== Staphylococcus aureus lysA – Diaminopimelate decarboxylase ==

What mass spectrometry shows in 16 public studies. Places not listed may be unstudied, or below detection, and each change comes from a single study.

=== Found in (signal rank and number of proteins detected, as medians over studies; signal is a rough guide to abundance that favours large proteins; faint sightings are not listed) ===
- cultured cells  rank 600 of 1400 (16 studies, middle half 500 to 700)

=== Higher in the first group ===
- A549 cell infection environment vs TSB medium, in ciprofloxacin-resistant Staphylococcus aureus (strain NCTC 8325 background): 1.8-fold (n=3)
- 3.13 µM I16 vs DMSO, exponential phase, in Staphylococcus aureus NCTC 8325 cultures in exponential growth phase: 1.5-fold (n=3)
- 3.13 µM I16 vs DMSO, stationary phase, in Staphylococcus aureus NCTC 8325 cultures in stationary growth phase: 1.6-fold (n=3)
- 500 µM 2,2-dipyridyl (6 h) vs untreated, in Staphylococcus aureus USA300 LAC wild-type cells grown in TSB: 1.6-fold (n=3)
- 6 µM L15 (5 h) vs DMSO, in Staphylococcus aureus USA300 Lac (JE2) cells: 2.5-fold (n=4)
- cefazolin (16 µg/mL) vs untreated, in Staphylococcus aureus USA300 JE2 cultures in BHI broth: 1.7-fold (n=3)
- growth on bovine serum vs growth on BHI, in Staphylococcus aureus JE2 (MRSA) cultures grown on agar: 3.8-fold (n=5)
- growth in milk vs growth on BHI, in Staphylococcus aureus JE2 (MRSA) cultures grown on agar: 2.4-fold (n=5)